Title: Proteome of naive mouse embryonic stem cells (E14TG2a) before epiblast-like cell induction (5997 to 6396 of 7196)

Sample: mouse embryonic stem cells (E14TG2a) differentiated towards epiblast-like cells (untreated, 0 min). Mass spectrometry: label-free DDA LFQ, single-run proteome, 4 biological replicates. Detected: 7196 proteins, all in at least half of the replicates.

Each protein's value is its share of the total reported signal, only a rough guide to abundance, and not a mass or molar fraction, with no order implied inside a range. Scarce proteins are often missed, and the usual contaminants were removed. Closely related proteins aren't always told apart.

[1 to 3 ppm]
• 4930522L14Rik
• Abcb6
• Abcc1
• Abhd6
• Abtb2
• Acacb
• Acad10
• Adam9
• Aggf1
• Aida
• Alg6
• Alkbh1
• Ampd3
• Anapc13
• Anapc16
• Ankle1
• Ankrd46
• Anpep
• Anxa3
• Aox3
• Ap4m1
• Apbb1
• Arhgap11a
• Arhgap31
• Arhgap8
• Arhgef11
• Arhgef26
• Arl14epl
• Arl2bp
• Arl6ip6
• Armcx1
• Atf7
• Atf7ip2
• Atp23
• Atp7b
• Atp9a
• Atxn7l2
• B3galt6
• B4galt3
• Bad
• Bcor
• Bcr
• Bloc1s1
• Bltp2
• Bmal1
• Bnip3
• Bora
• Borcs5
• Brip1
• Brpf3
• Camlg
• Caprin2
• Casp2
• Cbx2
• Ccdc15
• Ccdc167
• Ccdc71
• Ccne1
• Cd276
• Cdc42se2
• Cdx1
• Cebpg
• Cenpm
• Cenpx
• Cep120
• Cep250
• Cep41
• Cep95
• Ciao2a
• Clcn6
• Cldn4
• Clic6
• Clptm1l
• Cnot6l
• Coa5
• Cox18
• Cox19
• Cox6a1
• Cr1l
• Crabp2
• Crat
• Cript
• Cripto
• Crygd
• Ctnnbip1
• Cyb561d2
• Cyld
• Cyp4f13
• Dcaf4
• Dennd1b
• Dennd2c
• Depdc5
• Dgcr6
• Dgke
• Dguok
• Dip2b
• Dmac2l
• Dnah7b
• Dnajc15
• Dnajc25
• Dnal1
• Dolpp1
• Dpy19l1
• Dusp3
• Dusp7
• Dvl3
• Eapp
• Eef1akmt2
• Elmod2
• Eme1
• Entpd6
• Erbb4
• Exo1
• Exog
• Fadd
• Fam117b
• Fam13c
• Fam168a
• Fbxo7
• Fem1b
• Fer
• Fgd4
• Fgf4
• Fsd1
• Fstl1
• Fuca1
• Fut8
• G2e3
• G6pc3
• Gan
• Gcfc2
• Gemin8
• Ggta1
• Gk5
• Gm14305
• Gm20441
• Gm20939
• Gmfg
• Gosr2
• Gpbp1l1
• Gpcpd1
• Gprasp3
• Gripap1
• Gstt2
• Gtf3c6
• Gtpbp8
• Gtsf1l
• Hacl1
• Hint3
• Hmbox1
• Hsf2bp
• Hspa4l
• Hunk
• Iba57
• Id4
• Ift140
• Ift22
• Ift27
• Igsf9
• Ikbkb
• Ino80b
• Ino80d
• Inpp1
• Inpp5k
• Ipmk
• Ireb2
• Irgm1
• Jund
• Kank1
• Kbtbd7
• Kctd6
• Kctd9
• Khdc3
• Kif13a
• Krt8
• Lcp1
• Limk1
• Lin37
• Lin54
• Lmf2
• Lpar1
• Lrp1
• Lrrc14
• Magea13
• Mageb4
• Mea1
• Methig1
• Mettl27
• Micos10
• Miga1
• Mindy3
• Mknk1
• Mmgt1
• Mnt
• Mob3a
• Mrpl52
• Mterf1a/Mterf1b
• Mterf3
• Mterf4
• Mtg2
• Mul1
• Myl12a
• Mymx
• Mynn
• Mzt2
• Nbr1
• Nck2
• Nectin3
• Nhsl1
• Nkx1-2
• Nkx2-8
• Nme6
• Notch1
• Nr2c1
• Nucb2
• Nudt1
• Ociad2
• Odr4
• Osbpl10
• P33monox
• Pacrgl
• Pacsin3
• Pde2a
• Pdk2
• Pdss1
• Pgk2
• Pigx
• Pik3r2
• Pim2
• Pitpnc1
• Pja1
• Pkd2
• Pkmyt1
• Pls1
• Pnkd
• Polr2m
• Polr3h
• Polr3k
• Ppp2r5b
• Ppt2
• Prelid1
• Prkaa2
• Prkab2
• Prkar2b
• Prrt3
• Psd4
• Psma8
• Psmb11
• Ptdss2
• Ptov1
• Ptprg
• Pwwp2a
• Q91Z58 (Uncharacterized protein C6orf132 homolog)
• Q9CQ90 (Uncharacterized protein C9orf85 homolog)
• Rab24
• Rab2b
• Rab38
• Rab3ip
• Rab8b
• Radil
• Rbbp8
• Rbfa
• Rbm12b2
• Rcbtb1
• Rcn3
• Rere
• Rfxap
• Rhox2a
• Rilpl1
• Ripor1
• Rlim
• Rmc1
• Rmdn2
• Rmnd1
• Rnf10
• Rnf111
• Rnf115
• Rnf13
• Rnf170
• Rpain
• Rragd
• Rras
• Rsbn1
• Rufy2
• Rxra
• S100a1
• Sall3
• Sap30l
• Sapcd2
• Sbno2
• Scarb1
• Sec11c
• Selenoi
• Senp2
• Senp8
• Sestd1
• Sirpa
• Slc12a4
• Slc23a2
• Slc25a31
• Slc30a2
• Slc30a5
• Slc35f6
• Slc38a10
• Slc4a4
• Slc9a6
• Smad1
• Smim8
• Snapc3
• Spats2l
• Spire1
• Spryd7
• Stra8
• Styxl2
• Sugp2
• Svbp
• Syce2
• Syn1
• Syngr1
• Tab3
• Taf1a
• Tbck
• Tdg
• Tdrd12
• Tead4
• Tent2
• Tepsin
• Tfb2m
• Tfpt
• Thtpa
• Timm21
• Tm9sf5
• Tmbim6
• Tmem106b
• Tmem115
• Tmem161a
• Tmem186
• Tmem192
• Tmem237
• Tmem63b
• Tmod2
• Tmx4
• Tnrc6a
• Tns1
• Tom1l1
• Traf3ip1
• Traf3ip2
• Traf6
• Trdmt1
• Trerf1
• Trh
• Trim3
• Trim43b/Trim43a
• Trio
• Trmo
• Tsen15
• Ttc14
• Ttc3
• Tube1
• Twsg1
• Txndc15
• Tyro3
• Ube2h
• Ube2q2
• Ube3d
• Ubl3
• Uvrag
• Vamp4
• Vangl2
• Vegfc
• Vps37a
• Vps9d1
• Wdr20
• Wdr24
• Wdr53
• Wdr59
• Wwtr1
• Xrcc3
• Ydjc
• Yipf4
• Yipf6
• Zbtb2
• Zfand5
• Zfhx2
• Zfp280b
• Zfp84
• Zfp91
• Zfp960
• Zfp976
• Zgrf1
• Zmym5
• Zmym6
• Znf131
• Znf263
• Znf431
• Znf574
• Znf652
• Znf668
• Zscan18
• Zswim3